Asgr1 Asialoglycoprotein receptor 1, Mus musculus [P34927]

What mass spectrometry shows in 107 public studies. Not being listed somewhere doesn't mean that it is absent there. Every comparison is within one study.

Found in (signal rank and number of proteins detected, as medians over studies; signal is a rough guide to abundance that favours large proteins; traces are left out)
  hepatocytes: no. 560 of 5300 (4 studies, 150 to 1800)
  liver: no. 610 of 4500 (93 studies, middle half 450 to 890)
  urine: no. 270 of 520 (2 studies, 210 to 330)
  primary hepatocytes: no. 920 of 4900 (2 studies, 360 to 1500)
  liver-recruited macrophages: no. 920 of 4600 (1 study)
  liver sinusoidal endothelial cells: no. 3400 of 6500 (1 study)

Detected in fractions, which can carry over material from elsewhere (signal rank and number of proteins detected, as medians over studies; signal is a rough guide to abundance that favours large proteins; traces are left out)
  liver, nuclear extract: no. 190 of 6500 (1 study)
  liver, extracellular matrix: no. 140 of 2800 (1 study)
  liver, cytoplasm: no. 500 of 6600 (1 study)
  liver, membranes: no. 560 of 3500 (1 study)
  liver, post-nuclear supernatant: no. 680 of 3800 (1 study)
  liver, mitochondria: no. 640 of 2500 (2 studies, 510 to 780)

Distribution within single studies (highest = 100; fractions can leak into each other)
  liver 100, kidney 9, brain 7
  liver 100, brain 9, kidney 7
  liver 100

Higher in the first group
  p62 T352A knock-in vs p62 wild type, both with hepatocyte Atg7 knockout, in cytoplasmic fraction of livers from 3-month-old C57BL/6 mice: 1.9x

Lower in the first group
  DEN-induced tumor vs saline-treated liver, in mitochondria isolated from liver of adult C3H/HeJ mice: 2.3x (n=8)
  DEN-induced tumor vs nontumor tissue of DEN-treated mice, in mitochondria isolated from liver of adult C3H/HeJ mice: 2.7x (n=9)
  Apc/Smad4 intestinal cancer cachexia vs wild-type littermates, females, in liver of C57BL/6N-background mice: 1.4x (n=2)
  Apc/Smad4 intestinal cancer cachexia vs wild-type littermates, males, in liver of C57BL/6N-background mice: 1.4x (n=2)
  CCl4 vs olive oil control, in liver of male C57BL/6 mice: 1.5x (n=3)
  MYC-driven hepatocellular carcinoma (MYC on) vs normal liver (MYC off), in liver of LAP-tTA/tetO-MYC mice: 3.1x (n=9)
  NRF1 knockout vs control, in liver of adult C57BL/6 mice: 3.2x (n=12)
  hepatocyte Tsc1 knockout with RagA GTP vs wild type, in livers of adult female mice after 24 h fasting: 1.8x (n=4)
  advanced NASH (fibrotic) vs normal, in liver of mice: 1.9x (n=8)
  liver-specific Lonp1 knockout vs wild type, in liver of mice: 2.9x (n=3)
  hepatocyte-specific Atg7 knockout vs control, in cytoplasmic fraction of livers from 3-month-old C57BL/6 mice: 2.9x
  hepatocyte Atg7 knockout with p62 S351A vs control, in cytoplasmic fraction of livers from 3-month-old C57BL/6 mice: 1.9x
  hepatocyte Atg7 knockout with p62 T352A vs control, in cytoplasmic fraction of livers from 3-month-old C57BL/6 mice: 1.5x
  fast food-mimicking diet vs low-fat diet, both at 22 °C for 24 weeks, in liver of adult male mice: 1.5x (n=6)
  24 h 2D culture of primary hepatocytes vs whole liver, in primary hepatocytes isolated from liver of adult male C57BL/6NTac mice and 2D-cultured vs liver of adult male C57BL/6NTac mice: 1.9x (n=8)

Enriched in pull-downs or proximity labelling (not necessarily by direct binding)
  BMAL1 pull-down vs IgG, nucleoplasmic fraction at ZT8, in pull-downs from nucleoplasmic fractions of livers of wild-type mice vs pull-downs from pooled nucleoplasmic and nucleolar fractions of livers of wild-type mice: 4.4x (n=4)
  BMAL1 pull-down vs IgG, nucleolar fraction at ZT8, in pull-downs from nucleolar fractions of livers of wild-type mice vs pull-downs from pooled nucleoplasmic and nucleolar fractions of livers of wild-type mice: 3.4x (n=4)
  BMAL1 pull-down vs IgG, nucleoplasmic fraction at ZT20, in pull-downs from nucleoplasmic fractions of livers of wild-type mice vs pull-downs from pooled nucleoplasmic and nucleolar fractions of livers of wild-type mice: 4.2x (n=4)
  BMAL1 pull-down vs IgG, nucleolar fraction at ZT20, in pull-downs from nucleolar fractions of livers of wild-type mice vs pull-downs from pooled nucleoplasmic and nucleolar fractions of livers of wild-type mice: 3.1x (n=4)

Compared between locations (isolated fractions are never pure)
  kidney vs liver, ZT7, in Mus musculus nuclear extract: quantified only in Liver ZT7 (n=3)
  kidney vs liver, ZT10, in Mus musculus nuclear extract: quantified only in Liver ZT10 (n=3)
  liver vs brain, in Mus musculus: 14x higher (n=2)
  liver vs brain, in Mus musculus: 11x higher (n=2)
  lung vs liver, ZT7, in Mus musculus nuclear extract: quantified only in Liver ZT7 (n=3)
  lung vs liver, ZT10, in Mus musculus nuclear extract: quantified only in Liver ZT10 (n=3)